Chlamydomonas reinhardtii CHLRE_10g429100v5, proline--tRNA ligase

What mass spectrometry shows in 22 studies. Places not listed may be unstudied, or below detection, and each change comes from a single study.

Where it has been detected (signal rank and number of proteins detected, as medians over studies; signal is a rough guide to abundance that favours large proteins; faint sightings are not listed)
cultured cells [rank 420 of 2600 (19 studies, middle half 330 to 540)]

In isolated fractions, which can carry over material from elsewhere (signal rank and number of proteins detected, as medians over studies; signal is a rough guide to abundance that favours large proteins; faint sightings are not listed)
cultured cells, membranes [rank 220 of 1800 (1 study)]
cilia [rank 270 of 1100 (1 study)]
cultured cells, thylakoids [rank 600 of 2200 (1 study)]